Title: CNTN1 (Contactin-1), Bos taurus

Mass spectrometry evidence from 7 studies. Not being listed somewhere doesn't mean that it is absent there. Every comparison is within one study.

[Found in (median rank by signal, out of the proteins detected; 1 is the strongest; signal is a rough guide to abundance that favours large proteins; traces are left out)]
- cerebral cortex — #44 of 1200 (1 study)
- arcuate nucleus — #140 of 4300 (1 study)
- blood serum — #160 of 400 (1 study)
- vitreous humor — #310 of 1200 (1 study)

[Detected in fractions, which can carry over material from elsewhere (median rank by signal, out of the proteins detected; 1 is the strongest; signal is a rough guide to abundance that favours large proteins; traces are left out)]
- rod outer segments, membranes — #200 of 2900 (1 study)
- fetal bovine serum, small extracellular vesicles — #230 of 800 (1 study)
- seminal plasma, extracellular vesicles — #390 of 1800 (1 study)